Equus caballus Cathepsin B (CTSB)

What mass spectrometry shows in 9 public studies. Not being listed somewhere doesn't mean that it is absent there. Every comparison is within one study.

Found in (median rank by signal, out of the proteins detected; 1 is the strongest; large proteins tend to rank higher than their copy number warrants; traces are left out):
* myofibroblasts: rank 81 of 3200 (1 study)
* synovial fluid: rank 120 of 670 (1 study)
* superficial digital flexor tendon: rank 580 of 4600 (1 study)
* left atrium: rank 490 of 3100 (3 studies, 320 to 1200)
* endometrium: rank 440 of 2000 (1 study)
* yolk sac fluid: rank 280 of 660 (1 study)
* deep digital flexor tendon: rank 740 of 3900 (1 study)
* articular cartilage: rank 670 of 3000 (1 study)
* common digital extensor tendon: rank 780 of 3800 (1 study)
* right atrium: rank 820 of 3900 (2 studies, 440 to 1200)
* left ventricle: rank 800 of 3600 (2 studies, 440 to 1200)
* right ventricle: rank 1200 of 4600 (1 study)

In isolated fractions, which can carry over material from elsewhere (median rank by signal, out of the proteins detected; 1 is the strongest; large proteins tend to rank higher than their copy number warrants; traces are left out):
* co-culture, culture medium: rank 54 of 600 (1 study)
* myofibroblasts, culture medium: rank 120 of 610 (1 study)

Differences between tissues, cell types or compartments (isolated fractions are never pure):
* Equus caballus; superficial digital flexor tendon vs common digital extensor tendon: 1.5× higher (n=19)